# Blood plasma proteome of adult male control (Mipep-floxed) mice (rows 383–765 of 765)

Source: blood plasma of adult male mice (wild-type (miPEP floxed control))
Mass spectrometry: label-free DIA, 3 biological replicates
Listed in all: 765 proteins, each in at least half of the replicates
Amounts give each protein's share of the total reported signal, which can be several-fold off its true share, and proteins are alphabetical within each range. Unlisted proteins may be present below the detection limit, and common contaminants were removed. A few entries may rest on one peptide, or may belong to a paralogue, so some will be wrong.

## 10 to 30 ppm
Alpha-2-macroglobulin-P (A2m)
ATP-citrate synthase (Acly)
Alpha-actinin-4 (Actn4)
Alcohol dehydrogenase 1 (Adh1)
Aldehyde dehydrogenase 1A1 (Aldh1a1)
Aminopeptidase N (Anpep)
Aquaporin-1 (Aqp1)
ADP-ribosylation factor 3 (Arf3/Arf1)
Copper transport protein ATOX1 (Atox1)
ATP synthase peripheral stalk subunit b, mitochondrial (Atp5pb)
Beta-1,4-galactosyltransferase 1 (B4galt1)
Beta-1,4-galactosyltransferase 5 (B4galt5)
BPI fold-containing family A member 2 (Bpifa2)
Cathelicidin antimicrobial peptide (Camp)
Chromogranin-A (Chga)
Clathrin heavy chain 1 (Cltc)
Cysteine-rich protein 2 (Crip2)
Di-N-acetylchitobiase (Ctbs)
Protein CTLA-2-alpha (Ctla2a)
Chymotrypsinogen B (Ctrb1)
Cathepsin E (Ctse)
Cathepsin Z (Ctsz)
Dickkopf-related protein 3 (Dkk3)
Dipeptidase 2 (Dpep2)
Dentin sialophosphoprotein (Dspp)
Destrin (Dstn)
Beta-enolase (Eno3)
Autotaxin (Enpp2)
Fibrinogen-like protein 1 (Fgl1)
Ferritin light chain 1 (Ftl1)
Glutamate--cysteine ligase regulatory subunit (Gclm)
Gamma-glutamyl hydrolase (Ggh)
Growth hormone receptor (Ghr)
Glutaredoxin-1 (Glrx)
N-acetylglucosamine-1-phosphotransferase subunit gamma (Gnptg)
Progranulin (Grn)
Glutathione S-transferase Mu 1 (Gstm1)
Adenosine 5'-monophosphoramidase HINT1 (Hint1)
Isocitrate dehydrogenase [NADP] cytoplasmic (Idh1)
Insulin-like growth factor-binding protein 2 (Igfbp2)
Insulin-like growth factor-binding protein 5 (Igfbp5)
Lysosome-associated membrane glycoprotein 1 (Lamp1)
Cytosol aminopeptidase (Lap3)
L-lactate dehydrogenase B chain (Ldhb)
Galectin-1 (Lgals1)
Galectin-3 (Lgals3)
Lipoprotein lipase (Lpl)
Prolow-density lipoprotein receptor-related protein 1 (Lrp1)
Lymphatic vessel endothelial hyaluronic acid receptor 1 (Lyve1)
Multiple inositol polyphosphate phosphatase 1 (Minpp1)
72 kDa type IV collagenase (Mmp2)
Multimerin-1 (Mmrn1)
Napsin-A (Napsa)
Neuropilin-1 (Nrp1)
Out at first protein homolog (Oaf)
Ig heavy chain V region TEPC 1017 (P03980)
Protein disulfide-isomerase (P4hb)
Parkinson disease protein 7 homolog (Park7)
Neuroendocrine convertase 2 (Pcsk2)
Platelet-derived growth factor receptor alpha (Pdgfra)
Phosphatidylethanolamine-binding protein 1 (Pebp1)
Xaa-Pro dipeptidase (Pepd)
Phosphoglycerate mutase 2 (Pgam2)
6-phosphogluconate dehydrogenase, decarboxylating (Pgd)
Polymeric immunoglobulin receptor (Pigr)
Procollagen-lysine,2-oxoglutarate 5-dioxygenase 1 (Plod1)
Purine nucleoside phosphorylase (Pnp)
Proteasome subunit beta type-3 (Psmb3)
Proteasome subunit beta type-4 (Psmb4)
Prostaglandin-H2 D-isomerase (Ptgds)
Ras-related C3 botulinum toxin substrate 3 (Rac3/Rac1/Rac2)
Regenerating islet-derived protein 3-gamma (Reg3g)
Small ribosomal subunit protein uS8 (Rps15a)
Protein S100-A9 (S100a9)
Selenium-binding protein 2 (Selenbp2)
L-selectin (Sell)
Amino acid transporter heavy chain SLC3A2 (Slc3a2)
Sorbitol dehydrogenase (Sord)
SPARC-like protein 1 (Sparcl1)
Transgelin-2 (Tagln2)
Metalloproteinase inhibitor 3 (Timp3)
Tenascin (Tnc)
Ubiquitin-like modifier-activating enzyme 1 (Uba1)
Uromodulin (Umod)
Vinculin (Vcl)
WD repeat-containing protein 1 (Wdr1)
Xanthine dehydrogenase/oxidase (Xdh)

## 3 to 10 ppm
Beta-actin-like protein 2 (Actbl2)
Adhesion G protein-coupled receptor E5 (Adgre5)
Adhesion G protein-coupled receptor F5 (Adgrf5)
All-trans-retinol dehydrogenase [NAD(+)] ADH7 (Adh7)
Adenosine kinase (Adk)
ATPase family gene 2 protein homolog A (Afg2a)
Adenosylhomocysteinase (Ahcy)
Aldo-keto reductase family 1 member A1 (Akr1a1)
Aldo-keto reductase family 1 member B1 (Akr1b1)
Angiopoietin-related protein 3 (Angptl3)
Ankyrin-1 (Ank1)
Anthrax toxin receptor 2 (Antxr2)
Acylamino-acid-releasing enzyme (Apeh)
Bifunctional purine biosynthesis protein ATIC (Atic)
ATP synthase F(1) complex subunit alpha, mitochondrial (Atp5f1a)
ATP synthase F(1) complex subunit gamma, mitochondrial (Atp5f1c)
V-type proton ATPase 116 kDa subunit a 1 (Atp6v0a1)
V-type proton ATPase catalytic subunit A (Atp6v1a)
Betaine--homocysteine S-methyltransferase 1 (Bhmt)
Basigin (Bsg)
Calcium-regulated heat stable protein 1 (Carhsp1)
Monocyte differentiation antigen CD14 (Cd14)
Scavenger receptor cysteine-rich type 1 protein M130 (Cd163)
CMRF35-like molecule 9 (Cd300lg)
CD99 antigen (Cd99)
Cell adhesion molecule CEACAM1 (Ceacam1)
Carboxylesterase 1D (Ces1d)
Acylcarnitine hydrolase (Ces2c)
Cofilin-2 (Cfl2)
Cell growth regulator with EF hand domain protein 1 (Cgref1)
Acidic mammalian chitinase (Chia)
Chitinase-like protein 3 (Chil3)
Chitotriosidase-1 (Chit1)
Creatine kinase B-type (Ckb)
C-type lectin domain family 4 member F (Clec4f)
UMP-CMP kinase (Cmpk1)
Cytosolic non-specific dipeptidase (Cndp2)
Collagen alpha-1(XII) chain (Col12a1)
Collectin-10 (Colec10)
Cartilage oligomeric matrix protein (Comp)
Coronin-1A (Coro1a)
Coactosin-like protein (Cotl1)
Cysteine-rich secretory protein 1 (Crisp1)
Macrophage colony-stimulating factor 1 (Csf1)
Procathepsin L (Ctsl)
Cathepsin O (Ctso)
Dehydrogenase/reductase SDR family member 11 (Dhrs11)
Dihydrolipoyl dehydrogenase, mitochondrial (Dld)
Dermokine (Dmkn)
Aspartyl aminopeptidase (Dnpep)
Dipeptidase 1 (Dpep1)
Dipeptidyl peptidase 4 (Dpp4)
Dermatopontin (Dpt)
Desmoglein-2 (Dsg2)
Elongation factor 1-gamma (Eef1g)
EGF-containing fibulin-like extracellular matrix protein 2 (Efemp2)
Eukaryotic translation initiation factor 3 subunit G (Eif3g)
Endoplasmic reticulum aminopeptidase 1 (Erap1)
S-formylglutathione hydrolase (Esd)
Exostosin-like 2 (Extl2)
Coagulation factor XI (F11)
Fatty acid-binding protein 5 (Fabp5)
Fumarylacetoacetase (Fah)
Extracellular serine/threonine protein kinase FAM20C (Fam20c)
Fructose-1,6-bisphosphatase 1 (Fbp1)
Filamin-A (Flna)
Ferritin heavy chain (Fth1)
Tissue alpha-L-fucosidase (Fuca1)
Neutral alpha-glucosidase AB (Ganab)
Glutamate--cysteine ligase catalytic subunit (Gclc)
Rab GDP dissociation inhibitor beta (Gdi2)
Ganglioside GM2 activator (Gm2a)
Guanine nucleotide-binding protein G(I)/G(S)/G(T) subunit beta-1 (Gnb1/Gnb2)
Aspartate aminotransferase, cytoplasmic (Got1)
Aspartate aminotransferase, mitochondrial (Got2)
Glucose-6-phosphate isomerase (Gpi)
Phospholipid hydroperoxide glutathione peroxidase GPX4 (Gpx4)
Epididymal secretory glutathione peroxidase (Gpx5)
Glutathione reductase, mitochondrial (Gsr)
Histone H2A.Z (H2az1/H2az2)
Histone H2B type 1-F/J/L (H2bc7/H2bc14/H2bc1/…)
Histone H4 (H4c1)
GDH/6PGL endoplasmic bifunctional protein (H6pd)
Hydroxyacylglutathione hydrolase, mitochondrial (Hagh)
Hemoglobin subunit epsilon-Y2 (Hbb-y)
Heterogeneous nuclear ribonucleoprotein A/B (Hnrnpab)
Hypoxanthine-guanine phosphoribosyltransferase (Hprt1)
Heat shock protein HSP 90-alpha (Hsp90aa1)
Heat shock 70 kDa protein 4 (Hspa4)
Heat shock protein beta-1 (Hspb1)
60 kDa heat shock protein, mitochondrial (Hspd1)
10 kDa heat shock protein, mitochondrial (Hspe1)
Basement membrane-specific heparan sulfate proteoglycan core protein (Hspg2)
Hypoxia up-regulated protein 1 (Hyou1)
Intercellular adhesion molecule 2 (Icam2)
ICOS ligand (Icoslg)
Isocitrate dehydrogenase [NAD] subunit gamma 1, mitochondrial (Idh3g)
Gamma-interferon-inducible lysosomal thiol reductase (Ifi30)
Insulin-like growth factor-binding protein 6 (Igfbp6)
Cytokine receptor common subunit gamma (Il2rg)
Immunoglobulin superfamily containing leucine-rich repeat protein (Islr)
Integrin alpha-IIb (Itga2b)
Integrin beta-1 (Itgb1)
Kallikrein-1 (Klk1)
Keratin, type II cytoskeletal 8 (Krt8)
Keratinocyte differentiation-associated protein (Krtdap)
Galectin-2 (Lgals2)
Vesicular integral-membrane protein VIP36 (Lman2)
Leukotriene A-4 hydrolase (Lta4h)
Latent-transforming growth factor beta-binding protein 1 (Ltbp1)
Myristoylated alanine-rich C-kinase substrate (Marcks)
Malate dehydrogenase, mitochondrial (Mdh2)
NADP-dependent malic enzyme (Me1)
Tyrosine-protein kinase Mer (Mertk)
Hepatocyte growth factor receptor (Met)
Microfibril-associated glycoprotein 4 (Mfap4)
Matrix metalloproteinase-19 (Mmp19)
55 kDa erythrocyte membrane protein (Mpp1)
Macrophage mannose receptor 1 (Mrc1)
Mesothelin (Msln)
Moesin (Msn)
Growth/differentiation factor 8 (Mstn)
C-1-tetrahydrofolate synthase, cytoplasmic (Mthfd1)
Nidogen-1 (Nid1)
Nucleoside diphosphate kinase A (Nme1)
Neurogenic locus notch homolog protein 2 (Notch2)
N-acetylneuraminate lyase (Npl)
Nucleophosmin (Npm1)
Neuroplastin (Nptn)
Noelin (Olfm1)
Ubiquitin thioesterase OTUB1 (Otub1)
Ig heavy chain V-III region E109 (P01798)
Ig heavy chain V region AC38 15.3 (P06329)
MLV-related proviral Env polyprotein (P10404)
Ig heavy chain V region 914 (P18527)
Protocadherin-12 (Pcdh12)
Phosphoenolpyruvate carboxykinase [GTP], mitochondrial (Pck2)
Procollagen C-endopeptidase enhancer 1 (Pcolce)
Phosphoglycerate kinase 1 (Pgk1)
N-fatty-acyl-amino acid synthase/hydrolase PM20D1 (Pm20d1)
Melanocyte protein PMEL (Pmel)
NADPH--cytochrome P450 reductase (Por)
Proline-rich acidic protein 1 (Prap1)
Peroxiredoxin-5, mitochondrial (Prdx5)
Proteoglycan 4 (Prg4)
Proteasome subunit beta type-5 (Psmb5)
Proteasome subunit beta type-7 (Psmb7)
Proteasome subunit beta type-8 (Psmb8)
Proteasome activator complex subunit 2 (Psme2)
Glycogen phosphorylase, muscle form (Pygm)
Ras-related protein Rab-11B (Rab11b/Rab11a)
Ras-related protein Rab-7a (Rab7a)
UV excision repair protein RAD23 homolog A (Rad23a)
Ran-specific GTPase-activating protein (Ranbp1)
Ras-related protein Rap-1A (Rap1a/Rap1b)
Retinoic acid receptor responder protein 2 (Rarres2)
Rho-related GTP-binding protein RhoC (Rhoc/Rhoa)
Ribonuclease 4 (Rnase4)
Large ribosomal subunit protein uL16-like (Rpl10l/Rpl10)
Large ribosomal subunit protein uL11 (Rpl12)
Large ribosomal subunit protein uL22 (Rpl17)
Large ribosomal subunit protein uL3 (Rpl3)
Large ribosomal subunit protein uL4 (Rpl4)
Small ribosomal subunit protein eS28 (Rps28)
Protein S100-A4 (S100a4)
Lysosome membrane protein 2 (Scarb2)
Succinate dehydrogenase [ubiquinone] flavoprotein subunit, mitochondrial (Sdha)
SEC14-like protein 2 (Sec14l2)
E-selectin (Sele)
Leukocyte elastase inhibitor A (Serpinb1a)
Tyrosine-protein phosphatase non-receptor type substrate 1 (Sirpa)
ADP/ATP translocase 2 (Slc25a5)
Kunitz-type protease inhibitor 1 (Spint1)
Serine palmitoyltransferase 2 (Sptlc2)
Sorcin (Sri)
Stress-induced-phosphoprotein 1 (Stip1)
Stathmin (Stmn1)
Stomatin (Stom)
Transaldolase (Taldo1)
T-complex protein 1 subunit alpha (Tcp1)
Protein-glutamine gamma-glutamyltransferase 2 (Tgm2)
Metalloproteinase inhibitor 2 (Timp2)
Talin-1 (Tln1)
Translationally-controlled tumor protein (Tpt1)
Thioredoxin domain-containing protein 17 (Txndc17)
Ubiquitin-conjugating enzyme E2 N (Ube2n)
Ubiquitin carboxyl-terminal hydrolase 5 (Usp5)
Synaptic vesicle membrane protein VAT-1 homolog (Vat1)
Transitional endoplasmic reticulum ATPase (Vcp)
Villin-1 (Vil1)
Vimentin (Vim)
Pantetheinase (Vnn1)
WD repeat-containing protein 11 (Wdr11)
14-3-3 protein epsilon (Ywhae)
14-3-3 protein gamma (Ywhag)

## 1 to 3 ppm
Actin-related protein 3 (Actr3)
Adenylosuccinate lyase (Adsl)
Mineralization regulator ANKH (Ankh)
Anthrax toxin receptor 1 (Antxr1)
Annexin A5 (Anxa5)
Actin-related protein 2/3 complex subunit 3 (Arpc3)
Sodium/potassium-transporting ATPase subunit alpha-1 (Atp1a1)
Sarcoplasmic/endoplasmic reticulum calcium ATPase 2 (Atp2a2)
Beta-1,4 N-acetylgalactosaminyltransferase 1 (B4galnt1)
Beta-1,4-glucuronyltransferase 1 (B4gat1)
Barrier-to-autointegration factor (Banf1)
Bone morphogenetic protein 1 (Bmp1)
Adenylyl cyclase-associated protein 1 (Cap1)
Endosialin (Cd248)
CD48 antigen (Cd48)
CD9 antigen (Cd9)
Cadherin-13 (Cdh13)
Citrate synthase, mitochondrial (Cs)
Eukaryotic translation initiation factor 5 (Eif5)
Protein 4.1 (Epb41)
Electron transfer flavoprotein subunit alpha, mitochondrial (Etfa)
Exostosin-1 (Ext1)
Exostosin-2 (Ext2)
Fatty acid synthase (Fasn)
Retrovirus-related Env polyprotein from Fv-4 locus (Fv4)
Ras GTPase-activating protein-binding protein 1 (G3bp1)
Glucose-6-phosphate 1-dehydrogenase X (G6pdx)
Lysosomal alpha-glucosidase (Gaa)
Glycine N-methyltransferase (Gnmt)
Beta-glucuronidase (Gusb)
Protein HEG homolog 1 (Heg1)
Beta-hexosaminidase subunit alpha (Hexa)
High mobility group protein B1 (Hmgb1)
Heterogeneous nuclear ribonucleoproteins A2/B1 (Hnrnpa2b1)
Heterogeneous nuclear ribonucleoprotein D0 (Hnrnpd/Hnrnpdl)
Insulin-degrading enzyme (Ide)
Isocitrate dehydrogenase [NADP], mitochondrial (Idh2)
MICOS complex subunit Mic60 (Immt)
Integrin beta-3 (Itgb3)
Keratin, type I cytoskeletal 20 (Krt20)
Neural cell adhesion molecule L1 (L1cam)
Neutrophil gelatinase-associated lipocalin (Lcn2)
Leukocyte cell-derived chemotaxin-2 (Lect2)
Alpha-mannosidase 2 (Man2a1)
Cell surface glycoprotein MUC18 (Mcam)
Myosin-9 (Myh9)
Neogenin (Neo1)
Odorant-binding protein 1a (Obp1a)
Odorant-binding protein 1b (Obp1b)
Serine/threonine-protein kinase OSR1 (Oxsr1)
Proliferation-associated protein 2G4 (Pa2g4)
Proprotein convertase subtilisin/kexin type 9 (Pcsk9)
Protein disulfide-isomerase A4 (Pdia4)
Phosphoglucomutase-1 (Pgm1)
Inorganic pyrophosphatase (Ppa1)
cAMP-dependent protein kinase type I-alpha regulatory subunit (Prkar1a)
Ribose-phosphate pyrophosphokinase 2 (Prps2/Prps1)
26S proteasome non-ATPase regulatory subunit 7 (Psmd7)
Proteasome activator complex subunit 1 (Psme1)
Receptor-type tyrosine-protein phosphatase F (Ptprf)
Glutaminyl-peptide cyclotransferase (Qpct)
Sulfhydryl oxidase 2 (Qsox2)
Reelin (Reln)
Regucalcin (Rgn)
Ribonuclease T2-A (Rnaset2a/Rnaset2b)
Ribonuclease inhibitor (Rnh1)
Small ribosomal subunit protein eS4 (Rps4x)
Small ribosomal subunit protein eS7 (Rps7)
Small ribosomal subunit protein uS2 (Rpsa)
Ras suppressor protein 1 (Rsu1)
Secernin-3 (Scrn3)
45 kDa calcium-binding protein (Sdf4)
14-3-3 protein sigma (Sfn)
Adapter Sh3bgrl (Sh3bgrl)
Serine hydroxymethyltransferase, mitochondrial (Shmt2)
Spectrin alpha chain, erythrocytic 1 (Spta1)
Transforming growth factor beta-1 proprotein (Tgfb1)
Triokinase/FMN cyclase (Tkfc)
Tropomyosin alpha-3 chain (Tpm3)
Tubulin beta-3 chain (Tubb3)
14-3-3 protein beta/alpha (Ywhab)

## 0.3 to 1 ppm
Acetyl-CoA acetyltransferase, cytosolic (Acat2)
ADP-ribosylation factor-like protein 8A (Arl8a/Arl8b)
Multifunctional protein CAD (Cad)
Cullin-associated NEDD8-dissociated protein 1 (Cand1)
Aspartate--tRNA ligase, cytoplasmic (Dars1)
Dolichyl-diphosphooligosaccharide--protein glycosyltransferase 48 kDa subunit (Ddost)
Glutamyl aminopeptidase (Enpep)
Coagulation factor VIII (F8)
Ketosamine-3-kinase (Fn3krp)
Insulin-like growth factor-binding protein 7 (Igfbp7)
Integrin beta-2 (Itgb2)
Inosine triphosphate pyrophosphatase (Itpa)
Importin subunit beta-1 (Kpnb1)
NADH dehydrogenase [ubiquinone] iron-sulfur protein 2, mitochondrial (Ndufs2)
Serine/threonine-protein phosphatase PP1-alpha catalytic subunit (Ppp1ca)
Serpin A11 (Serpina11)
Ubiquitin carboxyl-terminal hydrolase 15 (Usp15)

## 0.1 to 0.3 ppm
Annexin A2 (Anxa2)
Glycine--tRNA ligase (Gars1)
Large ribosomal subunit protein eL15 (Rpl15)